# ABCB6 ABC-type heme transporter ABCB6 in Gallus gallus [A0A3Q2UP33]

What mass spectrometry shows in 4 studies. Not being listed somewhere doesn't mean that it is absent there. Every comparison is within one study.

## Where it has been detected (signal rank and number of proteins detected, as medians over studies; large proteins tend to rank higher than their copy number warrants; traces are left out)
midbrain | rank 3900 of 5800 (1 study)
brain | rank 4100 of 6300 (1 study)

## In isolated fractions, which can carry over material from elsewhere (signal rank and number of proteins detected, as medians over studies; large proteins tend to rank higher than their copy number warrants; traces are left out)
pectoralis major muscle, sarcoplasmic reticulum | rank 290 of 1700 (1 study)

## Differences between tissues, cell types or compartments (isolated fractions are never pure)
migrasomes (collagen) vs cell body [Gallus gallus embryo cells]: 4.5-fold higher (n=3)